== Arabidopsis thaliana Pyrophosphate-energized membrane proton pump 2 (AVPL1) [Q56ZN6] ==

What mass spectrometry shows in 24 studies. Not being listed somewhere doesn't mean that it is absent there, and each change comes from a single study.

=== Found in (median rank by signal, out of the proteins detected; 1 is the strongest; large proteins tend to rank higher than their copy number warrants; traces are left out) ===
  cultured cells — no. 980 of 3500 (3 studies, 670 to 3700)
  seed — no. 1500 of 7800 (1 study)
  leaf epidermis — no. 1300 of 3700 (1 study)
  leaf epidermis (Arabidopsis thaliana with Fusarium graminearum) — no. 1400 of 3600 (1 study)
  cell suspension culture — no. 1700 of 4800 (1 study)
  root — no. 2200 of 6600 (5 studies, 1800 to 2200)
  seedling — no. 2200 of 4900 (7 studies, 1400 to 4600)
  shoot — no. 2400 of 4400 (5 studies, 650 to 2600)
  whole plant — no. 3700 of 6500 (3 studies, 1500 to 7000)

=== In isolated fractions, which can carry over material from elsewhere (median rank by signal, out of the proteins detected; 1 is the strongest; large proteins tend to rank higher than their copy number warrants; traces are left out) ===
  inflorescence, nuclei-enriched extract — no. 380 of 3200 (1 study)
  root, plasma membrane — no. 570 of 4800 (1 study)

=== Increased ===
  pNHP1 line vs wild type, in leaves of 28-day-old Arabidopsis thaliana plants: 4-fold (n=3)

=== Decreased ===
  nitrogen starvation vs control with nitrogen, in Arabidopsis thaliana Col-0 plants: 2.1-fold (n=4)
  nitrogen starvation vs control with nitrogen, in atg7 knockout, in Arabidopsis thaliana plants: 3.3-fold (n=4)